**glpX Fructose-1,6-bisphosphatase class 2 in Bacillus subtilis**

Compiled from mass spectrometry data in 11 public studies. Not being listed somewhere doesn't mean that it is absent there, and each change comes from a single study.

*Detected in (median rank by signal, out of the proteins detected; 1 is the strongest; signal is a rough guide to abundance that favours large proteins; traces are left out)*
- pellicle biofilm — no. 400 of 2500 (1 study)
- cultured cells — no. 380 of 1600 (9 studies, middle half 360 to 610)
- spores — no. 460 of 1800 (1 study)

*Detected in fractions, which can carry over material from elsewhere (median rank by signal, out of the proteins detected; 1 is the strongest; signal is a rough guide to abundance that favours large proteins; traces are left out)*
- cultured cells, soluble fraction — no. 330 of 1700 (1 study)

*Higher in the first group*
- 3% ethanol (60 min) vs untreated — Bacillus subtilis PY79 wild-type cells — 2.3× (n=3)
- 3% ethanol (60 min) vs untreated, in stressosome deletion strain — Bacillus subtilis PY79 cells with clean deletion of rsbRA-rsbS and all other stressosome components — 2.8× (n=3)
- 3% ethanol (60 min) vs untreated, in rsbRA/rsbS stop-codon strain — Bacillus subtilis PY79 cells with stop codons in rsbRA and rsbS and deletion of other stressosome components — 1.6× (n=3)
- 60 min at 54 °C vs before heat shock, wild type — Bacillus subtilis cultures grown in LB medium at 37 °C — 1.8× (n=3)
- 30 min at 54 °C vs before heat shock, ymcA deletion — Bacillus subtilis cultures grown in LB medium at 37 °C — 2.1× (n=3)
- 60 min at 54 °C vs before heat shock, ymcA deletion — Bacillus subtilis cultures grown in LB medium at 37 °C — 2.4× (n=3)
- transition phase vs late exponential phase, wild type — Bacillus subtilis 168 cells grown in LB — 2.7× (n=4)
- transition phase vs late exponential phase, ymcA deletion — Bacillus subtilis 168 cells grown in LB — 3.3× (n=4)
- transition phase vs late exponential phase, (p)ppGpp0 mutant — Bacillus subtilis 168 cells grown in LB — 1.7× (n=4)
- transition phase vs late exponential phase, (p)ppGpp0 ymcA double mutant — Bacillus subtilis 168 cells grown in LB — 4.1× (n=4)
- 20 h vs 8 h of biofilm growth — pellicle biofilm of Bacillus subtilis NCIB 3610 — 2.4× (n=3)
- 32 h vs 8 h of biofilm growth — pellicle biofilm of Bacillus subtilis NCIB 3610 — 2.1× (n=3)

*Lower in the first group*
- ymcA deletion vs wild type, late exponential phase — Bacillus subtilis 168 cells grown in LB — 1.6× (n=4)
- ymcA deletion vs (p)ppGpp0 parent, late exponential phase — Bacillus subtilis 168 cells grown in LB — 3.1× (n=4)